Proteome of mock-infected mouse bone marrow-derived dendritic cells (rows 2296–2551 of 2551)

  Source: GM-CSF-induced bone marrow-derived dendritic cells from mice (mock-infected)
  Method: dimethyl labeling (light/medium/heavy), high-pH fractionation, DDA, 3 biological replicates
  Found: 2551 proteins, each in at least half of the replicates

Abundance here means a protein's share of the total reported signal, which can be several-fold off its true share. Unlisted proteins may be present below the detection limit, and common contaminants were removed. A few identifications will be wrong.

| Gene | Accession | Protein | Share (ppm) | Seen in |
| --- | --- | --- | --- | --- |
| Dctn4 | Q8CBY8 | Dynactin subunit 4 | 4.9 | 3/3 |
| Srd5a3 | Q9WUP4 | Polyprenal reductase | 4.9 | 3/3 |
| Stim1 | P70302 | Stromal interaction molecule 1 | 4.8 | 3/3 |
| Mrpl24 | Q9CQ06 | Large ribosomal subunit protein uL24m | 4.8 | 2/3 |
| Sar1a | P36536 | Small COPII coat GTPase SAR1A | 4.8 | 3/3 |
| Sf1 | Q64213 | Splicing factor 1 | 4.8 | 3/3 |
| Eps15l1 | Q60902 | Epidermal growth factor receptor substrate 15-like 1 | 4.8 | 3/3 |
| Igbp1 | Q61249 | Immunoglobulin-binding protein 1 | 4.8 | 3/3 |
| Wfs1 | P56695 | Wolframin | 4.7 | 3/3 |
| Huwe1 | Q7TMY8 | E3 ubiquitin-protein ligase HUWE1 | 4.7 | 3/3 |
| Rbm14 | Q8C2Q3 | RNA-binding protein 14 | 4.7 | 2/3 |
| Bpnt1 | Q9Z0S1 | 3'(2'),5'-bisphosphate nucleotidase 1 | 4.7 | 3/3 |
| Themis2 | Q91YX0 | Protein THEMIS2 | 4.7 | 3/3 |
| Klhdc4 | Q921I2 | Kelch domain-containing protein 4 | 4.7 | 3/3 |
| Atp7a | Q64430 | Copper-transporting ATPase 1 | 4.7 | 3/3 |
| Exoc1 | Q8R3S6 | Exocyst complex component 1 | 4.7 | 3/3 |
| Vma12 | Q5SYH2 | Vacuolar ATPase assembly protein VMA12 | 4.6 | 3/3 |
| Tmbim6 | Q9D2C7 | Bax inhibitor 1 | 4.6 | 3/3 |
| Nup107 | Q8BH74 | Nuclear pore complex protein Nup107 | 4.6 | 3/3 |
| Trappc6b | Q9D289 | Trafficking protein particle complex subunit 6B | 4.6 | 3/3 |
| Poglut1 | Q8BYB9 | Protein O-glucosyltransferase 1 | 4.6 | 2/3 |
| Dhx58 | Q99J87 | ATP-dependent RNA helicase DHX58 | 4.6 | 3/3 |
| Mcm5 | P49718 | DNA replication licensing factor MCM5 | 4.5 | 3/3 |
| Arpc5l | Q9D898 | Actin-related protein 2/3 complex subunit 5-like protein | 4.5 | 2/3 |
| Ckap5 | A2AGT5 | Cytoskeleton-associated protein 5 | 4.5 | 2/3 |
| Atxn10 | P28658 | Ataxin-10 | 4.5 | 3/3 |
| Abcd3 | P55096 | ATP-binding cassette sub-family D member 3 | 4.5 | 3/3 |
| Arhgef6 | Q8K4I3 | Rho guanine nucleotide exchange factor 6 | 4.5 | 2/3 |
| Ranbp9 | P69566 | Ran-binding protein 9 | 4.5 | 3/3 |
| Mtss1 | Q8R1S4 | Protein MTSS 1 | 4.5 | 3/3 |
| Isoc2a | P85094 | Isochorismatase domain-containing protein 2A | 4.4 | 2/3 |
| Baz1a | O88379 | Bromodomain adjacent to zinc finger domain protein 1A | 4.4 | 3/3 |
| Exoc8 | Q6PGF7 | Exocyst complex component 8 | 4.4 | 3/3 |
| Atp8a1 | P70704 | Phospholipid-transporting ATPase IA | 4.4 | 3/3 |
| Rap2a | Q80ZJ1 | Ras-related protein Rap-2a | 4.4 | 3/3 |
| Clasp2 | Q8BRT1 | CLIP-associating protein 2 | 4.4 | 3/3 |
| Cd38 | P56528 | ADP-ribosyl cyclase/cyclic ADP-ribose hydrolase 1 | 4.4 | 2/3 |
| Pam16 | Q9CQV1 | Mitochondrial import inner membrane translocase subunit TIM16 | 4.4 | 2/3 |
| Wdr26 | Q8C6G8 | WD repeat-containing protein 26 | 4.3 | 3/3 |
| Galc | P54818 | Galactocerebrosidase | 4.3 | 3/3 |
| Rap2c | Q8BU31 | Ras-related protein Rap-2c | 4.3 | 3/3 |
| Fam98b | Q80VD1 | Protein FAM98B | 4.3 | 3/3 |
| Acsl3 | Q9CZW4 | Fatty acid CoA ligase Acsl3 | 4.3 | 2/3 |
| Mtmr9 | Q9Z2D0 | Myotubularin-related protein 9 | 4.3 | 3/3 |
| Rnps1 | Q99M28 | RNA-binding protein with serine-rich domain 1 | 4.3 | 3/3 |
| Hpse | Q6YGZ1 | Heparanase | 4.2 | 3/3 |
| Lrrc8c | Q8R502 | Volume-regulated anion channel subunit LRRC8C | 4.2 | 2/3 |
| St3gal1 | P54751 | CMP-N-acetylneuraminate-beta-galactosamide-alpha-2,3-sialyltransferase 1 | 4.2 | 3/3 |
| Stat6 | P52633 | Signal transducer and transcription activator 6 | 4.2 | 2/3 |
| Eepd1 | Q3TGW2 | Endonuclease/exonuclease/phosphatase family domain-containing protein 1 | 4.2 | 3/3 |
| Upp1 | P52624 | Uridine phosphorylase 1 | 4.2 | 3/3 |
| Dhx29 | Q6PGC1 | ATP-dependent RNA helicase DHX29 | 4.2 | 3/3 |
| Vps51 | Q3UVL4 | Vacuolar protein sorting-associated protein 51 homolog | 4.2 | 2/3 |
| Pdss1 | Q33DR2 | All trans-polyprenyl-diphosphate synthase PDSS1 | 4.2 | 2/3 |
| Mrpl45 | Q9D0Q7 | Large ribosomal subunit protein mL45 | 4.1 | 2/3 |
| Sptan1 | P16546 | Spectrin alpha chain, non-erythrocytic 1 | 4.1 | 2/3 |
| Psmd10 | Q9Z2X2 | 26S proteasome non-ATPase regulatory subunit 10 | 4.1 | 3/3 |
| Cbr1 | P48758 | Carbonyl reductase [NADPH] 1 | 4.1 | 3/3 |
| Rabep2 | Q91WG2 | Rab GTPase-binding effector protein 2 | 4.1 | 3/3 |
| Ifit2 | Q64112 | Interferon-induced protein with tetratricopeptide repeats 2 | 4.1 | 3/3 |
| Crnkl1 | P63154 | Crooked neck-like protein 1 | 4.1 | 3/3 |
| Mcu | Q3UMR5 | Calcium uniporter protein, mitochondrial | 4.1 | 3/3 |
| Pds5a | Q6A026 | Sister chromatid cohesion protein PDS5 homolog A | 4 | 2/3 |
| Golph3 | Q9CRA5 | Golgi phosphoprotein 3 | 4 | 3/3 |
| Thumpd3 | P97770 | tRNA (guanine(6)-N(2))-methyltransferase THUMP3 | 4 | 3/3 |
| Cd1d1/Cd1d2 | P11609 | Antigen-presenting glycoprotein CD1d1 | 4 | 3/3 |
| Hdhd5 | Q91WM2 | Haloacid dehalogenase-like hydrolase domain-containing 5 | 4 | 3/3 |
| Nenf | Q9CQ45 | Neudesin | 4 | 3/3 |
| Thoc5 | Q8BKT7 | THO complex subunit 5 homolog | 4 | 3/3 |
| Rmdn3 | Q3UJU9 | Regulator of microtubule dynamics protein 3 | 4 | 2/3 |
| Prune1 | Q8BIW1 | Exopolyphosphatase PRUNE1 | 3.9 | 3/3 |
| Aif1 | O70200 | Allograft inflammatory factor 1 | 3.9 | 3/3 |
| Pts | Q9R1Z7 | 6-pyruvoyl tetrahydrobiopterin synthase | 3.9 | 2/3 |
| Sf3b6 | P59708 | Splicing factor 3B subunit 6 | 3.9 | 2/3 |
| Ddx18 | Q8K363 | ATP-dependent RNA helicase DDX18 | 3.8 | 2/3 |
| Snf8 | Q9CZ28 | Vacuolar-sorting protein SNF8 | 3.8 | 3/3 |
| Nck1 | Q99M51 | SH2/SH3 adapter protein Nck1 | 3.8 | 3/3 |
| Acot2 | Q9QYR9 | Acyl-coenzyme A thioesterase 2, mitochondrial | 3.8 | 2/3 |
| Septin10 | Q8C650 | Septin-10 | 3.8 | 3/3 |
| Smc4 | Q8CG47 | Structural maintenance of chromosomes protein 4 | 3.8 | 2/3 |
| Wdr37 | Q8CBE3 | WD repeat-containing protein 37 | 3.8 | 3/3 |
| Ube4b | Q9ES00 | Ubiquitin conjugation factor E4 B | 3.8 | 3/3 |
| Ap1g2 | O88512 | AP-1 complex subunit gamma-like 2 | 3.7 | 3/3 |
| Golph3l | Q8R088 | Golgi phosphoprotein 3-like | 3.7 | 3/3 |
| Tars2 | Q3UQ84 | Threonine--tRNA ligase, mitochondrial | 3.7 | 3/3 |
| Rin3 | P59729 | Ras and Rab interactor 3 | 3.7 | 2/3 |
| Pros1 | Q08761 | Vitamin K-dependent protein S | 3.7 | 2/3 |
| Lsm2 | O35900 | U6 snRNA-associated Sm-like protein LSm2 | 3.7 | 3/3 |
| Zbp1 | Q9QY24 | Z-DNA-binding protein 1 | 3.6 | 2/3 |
| Srp9 | P49962 | Signal recognition particle 9 kDa protein | 3.6 | 2/3 |
| Stk11ip | Q3TAA7 | Serine/threonine-protein kinase 11-interacting protein | 3.6 | 2/3 |
| Lsm12 | Q9D0R8 | Protein LSM12 | 3.6 | 2/3 |
| Crk | Q64010 | Adapter molecule crk | 3.6 | 2/3 |
| Mcm6 | P97311 | DNA replication licensing factor MCM6 | 3.6 | 3/3 |
| Asns | Q61024 | Asparagine synthetase [glutamine-hydrolyzing] | 3.5 | 3/3 |
| Wdr11 | Q8K1X1 | WD repeat-containing protein 11 | 3.5 | 3/3 |
| Ppp1r21 | Q3TDD9 | Protein phosphatase 1 regulatory subunit 21 | 3.5 | 2/3 |
| Ptgir | P43252 | Prostacyclin receptor | 3.5 | 3/3 |
| Pitpnb | P53811 | Phosphatidylinositol transfer protein beta isoform | 3.5 | 3/3 |
| Gch1 | Q05915 | GTP cyclohydrolase 1 | 3.5 | 3/3 |
| Cmtr1 | Q9DBC3 | Cap-specific mRNA (nucleoside-2'-O-)-methyltransferase 1 | 3.4 | 3/3 |
| Il4i1 | O09046 | L-amino-acid oxidase | 3.4 | 3/3 |
| Usp15 | Q8R5H1 | Ubiquitin carboxyl-terminal hydrolase 15 | 3.4 | 3/3 |
| Nrbp1 | Q99J45 | Nuclear receptor-binding protein | 3.4 | 3/3 |
| Cpd | O89001 | Carboxypeptidase D | 3.4 | 3/3 |
| Dnajc7 | Q9QYI3 | DnaJ homolog subfamily C member 7 | 3.4 | 2/3 |
| Tmlhe | Q91ZE0 | Trimethyllysine dioxygenase, mitochondrial | 3.3 | 2/3 |
| Mrps31 | Q61733 | Small ribosomal subunit protein mS31 | 3.3 | 3/3 |
| Mrpl9 | Q99N94 | Large ribosomal subunit protein bL9m | 3.3 | 3/3 |
| Ttll12 | Q3UDE2 | Tubulin--tyrosine ligase-like protein 12 | 3.3 | 3/3 |
| Rock1 | P70335 | Rho-associated protein kinase 1 | 3.3 | 3/3 |
| Nemf | Q8CCP0 | Ribosome quality control complex subunit NEMF | 3.3 | 2/3 |
| Atg16l1 | Q8C0J2 | Autophagy-related protein 16-1 | 3.3 | 3/3 |
| Abhd16a | Q9Z1Q2 | Phosphatidylserine lipase ABHD16A | 3.3 | 3/3 |
| Dohh | Q99LN9 | Deoxyhypusine hydroxylase | 3.2 | 3/3 |
| Exosc8 | Q9D753 | Exosome complex component RRP43 | 3.2 | 3/3 |
| Gar1 | Q9CY66 | H/ACA ribonucleoprotein complex subunit 1 | 3.2 | 3/3 |
| Lmf2 | Q8C3X8 | Lipase maturation factor 2 | 3.1 | 2/3 |
| Rufy3 | Q9D394 | Protein RUFY3 | 3.1 | 3/3 |
| Parvb | Q9ES46 | Beta-parvin | 3.1 | 3/3 |
| Prkag1 | O54950 | 5'-AMP-activated protein kinase subunit gamma-1 | 3.1 | 3/3 |
| Ascc3 | E9PZJ8 | Activating signal cointegrator 1 complex subunit 3 | 3.1 | 3/3 |
| Enoph1 | Q8BGB7 | Enolase-phosphatase E1 | 3.1 | 2/3 |
| Nup210 | Q9QY81 | Nuclear pore membrane glycoprotein 210 | 3.1 | 3/3 |
| Tns3/Tns2 | Q5SSZ5 | Tensin-3 | 3.1 | 2/3 |
| Pml | Q60953 | Protein PML | 3 | 3/3 |
| Tra2a | Q6PFR5 | Transformer-2 protein homolog alpha | 3 | 3/3 |
| Glul | P15105 | Glutamine synthetase | 3 | 2/3 |
| Map2k4 | P47809 | Dual specificity mitogen-activated protein kinase kinase 4 | 3 | 2/3 |
| Syvn1 | Q9DBY1 | E3 ubiquitin-protein ligase synoviolin | 3 | 3/3 |
| Bnip1 | Q6QD59 | Vesicle transport protein SEC20 | 3 | 3/3 |
| Tmem168 | Q91VX9 | Transmembrane protein 168 | 3 | 3/3 |
| Nup54 | Q8BTS4 | Nuclear pore complex protein Nup54 | 2.9 | 3/3 |
| Faim | Q9WUD8 | Fas apoptotic inhibitory molecule 1 | 2.9 | 2/3 |
| Snapin | Q9Z266 | SNARE-associated protein Snapin | 2.9 | 2/3 |
| Zbtb8os | Q505B7 | Protein archease | 2.8 | 2/3 |
| Rbpj | P31266 | Recombining binding protein suppressor of hairless | 2.8 | 3/3 |
| Cnot1 | Q6ZQ08 | CCR4-NOT transcription complex subunit 1 | 2.8 | 2/3 |
| Hgs | Q99LI8 | Hepatocyte growth factor-regulated tyrosine kinase substrate | 2.8 | 3/3 |
| Cnpy4 | Q8BQ47 | Protein canopy homolog 4 | 2.8 | 2/3 |
| Hccs | P53702 | Holocytochrome c-type synthase | 2.8 | 2/3 |
| Uchl1 | Q9R0P9 | Ubiquitin carboxyl-terminal hydrolase isozyme L1 | 2.8 | 3/3 |
| Derl1 | Q99J56 | Derlin-1 | 2.7 | 2/3 |
| Daxx | O35613 | Death domain-associated protein 6 | 2.7 | 2/3 |
| Map2k2 | Q63932 | Dual specificity mitogen-activated protein kinase kinase 2 | 2.7 | 2/3 |
| Eif2b5 | Q8CHW4 | Translation initiation factor eIF2B subunit epsilon | 2.7 | 2/3 |
| Nadk | P58058 | NAD kinase | 2.7 | 3/3 |
| Vps39 | Q8R5L3 | Vam6/Vps39-like protein | 2.7 | 2/3 |
| Grk2/Grk3 | Q99MK8 | Beta-adrenergic receptor kinase 1 | 2.7 | 2/3 |
| Sf3b4 | Q8QZY9 | Splicing factor 3B subunit 4 | 2.6 | 2/3 |
| Sowahc | Q8C0J6 | Ankyrin repeat domain-containing protein SOWAHC | 2.6 | 2/3 |
| Commd9 | Q8K2Q0 | COMM domain-containing protein 9 | 2.6 | 2/3 |
| Nae1 | Q8VBW6 | NEDD8-activating enzyme E1 regulatory subunit | 2.6 | 2/3 |
| Isy1 | Q69ZQ2 | Pre-mRNA-splicing factor ISY1 homolog | 2.6 | 2/3 |
| Fyb1 | O35601 | FYN-binding protein 1 | 2.6 | 3/3 |
| Trmu | Q9DAT5 | Mitochondrial tRNA-specific 2-thiouridylase 1 | 2.6 | 3/3 |
| Lemd3 | Q9WU40 | Inner nuclear membrane protein Man1 | 2.6 | 2/3 |
| Acad11 | Q80XL6 | Acyl-CoA dehydrogenase family member 11 | 2.5 | 3/3 |
| Slfn5 | Q8CBA2 | Schlafen family member 5 | 2.5 | 3/3 |
| Ssu72 | Q9CY97 | RNA polymerase II subunit A C-terminal domain phosphatase SSU72 | 2.5 | 2/3 |
| Akap13 | E9Q394 | A-kinase anchor protein 13 | 2.5 | 2/3 |
| Pik3cd | O35904 | Phosphatidylinositol 4,5-bisphosphate 3-kinase catalytic subunit delta isoform | 2.5 | 2/3 |
| Rtn4ip1 | Q924D0 | NAD(P)H oxidoreductase RTN4IP1, mitochondrial | 2.4 | 2/3 |
| Ktn1 | Q61595 | Kinectin | 2.4 | 2/3 |
| Aaas | P58742 | Aladin | 2.4 | 2/3 |
| Cdh1 | P09803 | Cadherin-1 | 2.4 | 3/3 |
| Nudcd2 | Q9CQ48 | NudC domain-containing protein 2 | 2.4 | 2/3 |
| Nisch | Q80TM9 | Nischarin | 2.3 | 3/3 |
| Cdc73 | Q8JZM7 | Parafibromin | 2.3 | 3/3 |
| Cog3 | Q8CI04 | Conserved oligomeric Golgi complex subunit 3 | 2.3 | 2/3 |
| Fhip2a | Q8CDM8 | FHF complex subunit HOOK interacting protein 2A | 2.3 | 3/3 |
| Nbeal2 | Q6ZQA0 | Neurobeachin-like protein 2 | 2.2 | 2/3 |
| Epb41l2 | O70318 | Band 4.1-like protein 2 | 2.2 | 3/3 |
| Xab2 | Q9DCD2 | Pre-mRNA-splicing factor SYF1 | 2.1 | 2/3 |
| Metap2 | O08663 | Methionine aminopeptidase 2 | 2.1 | 2/3 |
| Rcor1 | Q8CFE3 | REST corepressor 1 | 2.1 | 2/3 |
| Wdr81 | Q5ND34 | WD repeat-containing protein 81 | 2.1 | 3/3 |
| Vrk3 | Q8K3G5 | Serine/threonine-protein kinase VRK3 | 2.1 | 2/3 |
| Chmp2b | Q8BJF9 | Charged multivesicular body protein 2b | 2.1 | 3/3 |
| Plod1 | Q9R0E2 | Procollagen-lysine,2-oxoglutarate 5-dioxygenase 1 | 2 | 3/3 |
| Srrm1 | Q52KI8 | Serine/arginine repetitive matrix protein 1 | 2 | 3/3 |
| Polr2b | Q8CFI7 | DNA-directed RNA polymerase II subunit RPB2 | 2 | 2/3 |
| Adgre1 | Q61549 | Adhesion G protein-coupled receptor E1 | 2 | 2/3 |
| Mrps30 | Q9D0G0 | Large ribosomal subunit protein mL65 | 2 | 3/3 |
| Abcb10 | Q9JI39 | ATP-binding cassette sub-family B member 10, mitochondrial | 1.9 | 2/3 |
| Mrps34 | Q9JIK9 | Small ribosomal subunit protein mS34 | 1.9 | 2/3 |
| Nat2 | P50295 | Arylamine N-acetyltransferase 2 | 1.9 | 2/3 |
| Wbp11 | Q923D5 | WW domain-binding protein 11 | 1.9 | 2/3 |
| Utp6 | Q8VCY6 | U3 small nucleolar RNA-associated protein 6 homolog | 1.9 | 2/3 |
| Rabggta | Q9JHK4 | Geranylgeranyl transferase type-2 subunit alpha | 1.9 | 3/3 |
| Usp47 | Q8BY87 | Ubiquitin carboxyl-terminal hydrolase 47 | 1.8 | 2/3 |
| Ripk2 | P58801 | Receptor-interacting serine/threonine-protein kinase 2 | 1.8 | 3/3 |
| Vps28 | Q9D1C8 | Vacuolar protein sorting-associated protein 28 homolog | 1.8 | 3/3 |
| Lactb2 | Q99KR3 | Endoribonuclease LACTB2 | 1.8 | 2/3 |
| Eef1e1 | Q9D1M4 | Eukaryotic translation elongation factor 1 epsilon-1 | 1.8 | 2/3 |
| Eml2 | Q7TNG5 | Echinoderm microtubule-associated protein-like 2 | 1.8 | 2/3 |
| Trappc12 | Q8K2L8 | Trafficking protein particle complex subunit 12 | 1.8 | 2/3 |
| Klc1 | O88447 | Kinesin light chain 1 | 1.7 | 2/3 |
| Gcc2 | Q8CHG3 | GRIP and coiled-coil domain-containing protein 2 | 1.7 | 2/3 |
| Apaf1 | O88879 | Apoptotic protease-activating factor 1 | 1.7 | 2/3 |
| Bcl10 | Q9Z0H7 | B-cell lymphoma/leukemia 10 | 1.7 | 2/3 |
| Kpna2 | P52293 | Importin subunit alpha-1 | 1.7 | 2/3 |
| Ypel5 | P62700 | Protein yippee-like 5 | 1.6 | 2/3 |
| Ncbp2 | Q9CQ49 | Nuclear cap-binding protein subunit 2 | 1.6 | 2/3 |
| Uba5 | Q8VE47 | Ubiquitin-like modifier-activating enzyme 5 | 1.6 | 2/3 |
| Nat10 | Q8K224 | RNA cytidine acetyltransferase | 1.6 | 3/3 |
| Pum2/Pum1 | Q80U58 | Pumilio homolog 2 | 1.6 | 2/3 |
| Ccdc50 | Q810U5 | Coiled-coil domain-containing protein 50 | 1.6 | 2/3 |
| Cbx5 | Q61686 | Chromobox protein homolog 5 | 1.6 | 2/3 |
| Thoc7 | Q7TMY4 | THO complex subunit 7 homolog | 1.6 | 2/3 |
| Pes1 | Q9EQ61 | Pescadillo homolog | 1.5 | 3/3 |
| Krr1 | Q8BGA5 | KRR1 small subunit processome component homolog | 1.5 | 2/3 |
| Nmi | O35309 | N-myc-interactor | 1.5 | 2/3 |
| Mtpap | Q9D0D3 | Poly(A) RNA polymerase, mitochondrial | 1.5 | 2/3 |
| Golga4 | Q91VW5 | Golgin subfamily A member 4 | 1.4 | 2/3 |
| Paf1 | Q8K2T8 | RNA polymerase II-associated factor 1 homolog | 1.4 | 2/3 |
| Atp9b | P98195 | Probable phospholipid-transporting ATPase IIB | 1.4 | 2/3 |
| Arhgap27 | A2AB59 | Rho GTPase-activating protein 27 | 1.4 | 2/3 |
| Polr2d | Q9D7M8 | DNA-directed RNA polymerase II subunit RPB4 | 1.4 | 2/3 |
| Exog | Q8C163 | Nuclease EXOG, mitochondrial | 1.3 | 2/3 |
| Supt6h | Q62383 | Transcription elongation factor SPT6 | 1.3 | 2/3 |
| Rbm12 | Q8R4X3 | RNA-binding protein 12 | 1.3 | 2/3 |
| Fhod1 | Q6P9Q4 | FH1/FH2 domain-containing protein 1 | 1.3 | 2/3 |
| Ppm1h | Q3UYC0 | Protein phosphatase 1H | 1.3 | 2/3 |
| Saa3 | P04918 | Serum amyloid A-3 protein | 1.2 | 3/3 |
| Slc12a4/Slc12a6 | Q9JIS8 | Solute carrier family 12 member 4 | 1.2 | 2/3 |
| Birc6 | O88738 | Dual E2 ubiquitin-conjugating enzyme/E3 ubiquitin-protein ligase BIRC6 | 1.1 | 3/3 |
| Clip1 | Q922J3 | CAP-Gly domain-containing linker protein 1 | 1.1 | 2/3 |
| Itpr1 | P11881 | Inositol 1,4,5-trisphosphate-gated calcium channel ITPR1 | 1.1 | 3/3 |
| Tfrc | Q62351 | Transferrin receptor protein 1 | 1.1 | 2/3 |
| Acp3 | Q8CE08 | Prostatic acid phosphatase | 1 | 3/3 |
| Commd8 | Q9CZG3 | COMM domain-containing protein 8 | 1 | 2/3 |
| Tbck | Q8BM85 | TBC domain-containing protein kinase-like protein | 0.97 | 2/3 |
| Ampd3 | O08739 | AMP deaminase 3 | 0.96 | 2/3 |
| Tax1bp3 | Q9DBG9 | Tax1-binding protein 3 | 0.95 | 2/3 |
| Ldah | Q8BVA5 | Lipid droplet-associated hydrolase | 0.94 | 2/3 |
| Arfgap1 | Q9EPJ9 | ADP-ribosylation factor GTPase-activating protein 1 | 0.92 | 2/3 |
| Becn1 | O88597 | Beclin-1 | 0.92 | 2/3 |
| Usp25 | P57080 | Ubiquitin carboxyl-terminal hydrolase 25 | 0.89 | 2/3 |
| Gtpbp4 | Q99ME9 | GTP-binding protein 4 | 0.89 | 2/3 |
| Rrp9 | Q91WM3 | U3 small nucleolar RNA-interacting protein 2 | 0.86 | 2/3 |
| Safb2 | Q80YR5 | Scaffold attachment factor B2 | 0.86 | 2/3 |
| Mrps14 | Q9CR88 | Small ribosomal subunit protein uS14m | 0.85 | 2/3 |
| Rad50 | P70388 | DNA repair protein RAD50 | 0.84 | 2/3 |
| Crlf3 | Q9Z2L7 | Cytokine receptor-like factor 3 | 0.84 | 2/3 |
| Mtm1 | Q9Z2C5 | Myotubularin | 0.8 | 3/3 |
| Cnep1r1 | Q3UJ81 | Nuclear envelope phosphatase-regulatory subunit 1 | 0.76 | 2/3 |
| Ndufaf3 | Q9JKL4 | NADH dehydrogenase [ubiquinone] 1 alpha subcomplex assembly factor 3 | 0.73 | 2/3 |
| Cdk11b | P24788 | Cyclin-dependent kinase 11B | 0.67 | 2/3 |
| Armt1 | A6H630 | Damage-control phosphatase ARMT1 | 0.63 | 3/3 |
| Znf326 | O88291 | DBIRD complex subunit ZNF326 | 0.57 | 2/3 |
| Ppp3cb | P48453 | Serine/threonine-protein phosphatase 2B catalytic subunit beta isoform | 0.54 | 2/3 |
| Thoc2 | B1AZI6 | THO complex subunit 2 | 0.53 | 2/3 |
| Mad1l1 | Q9WTX8 | Mitotic spindle assembly checkpoint protein MAD1 | 0.49 | 2/3 |
| Pik3c2a | Q61194 | Phosphatidylinositol 4-phosphate 3-kinase C2 domain-containing subunit alpha | 0.42 | 2/3 |
| Filip1l | Q6P6L0 | Filamin A-interacting protein 1-like | 0.37 | 2/3 |